**SAOUHSC_02689 (Activator of Hsp90 ATPase homologue 1/2-like C-terminal domain-containing protein), Staphylococcus aureus**

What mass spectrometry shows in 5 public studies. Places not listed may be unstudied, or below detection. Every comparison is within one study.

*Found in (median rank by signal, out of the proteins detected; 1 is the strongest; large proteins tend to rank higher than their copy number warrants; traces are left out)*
• cultured cells; rank 880 of 1600 (4 studies, 740 to 1100)

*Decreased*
• monensin-resistant mutant 2 vs susceptible parent strain — Staphylococcus aureus USA300 JE2 strains grown in Mueller-Hinton broth — 1.8x (n=2)
• monensin-resistant mutant 3 vs susceptible parent strain — Staphylococcus aureus USA300 JE2 strains grown in Mueller-Hinton broth — 1.5x (n=2)
• monensin-resistant mutant 4 vs susceptible parent strain — Staphylococcus aureus USA300 JE2 strains grown in Mueller-Hinton broth — 1.8x (n=2)